Title: Mus musculus Ptafr – Platelet-activating factor receptor

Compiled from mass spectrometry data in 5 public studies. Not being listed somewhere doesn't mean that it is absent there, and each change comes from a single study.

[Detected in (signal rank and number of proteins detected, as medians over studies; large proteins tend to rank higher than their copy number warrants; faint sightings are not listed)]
cultured microglia [no. 3500 of 7000 (1 study)]
spinal cord macrophages [no. 5200 of 8400 (1 study)]

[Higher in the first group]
Compound 27 Elovl1 inhibitor (7 days) vs vehicle, in membrane fraction of bone marrow cells from INR leukemic mice co-cultured with bone marrow endothelial cells: 3.5x (n=3)
LPS (24 h) vs untreated, in wild type cells, in immortalized adult-derived mouse microglial (IMG) cells: 1.8x (n=3)
CCl4 vs olive oil control, in liver of male C57BL/6 mice: 1.8x (n=3)

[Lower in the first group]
NPLC0393 vs no NPLC0393, both with CCl4, in liver of male C57BL/6 mice: 1.6x (n=3)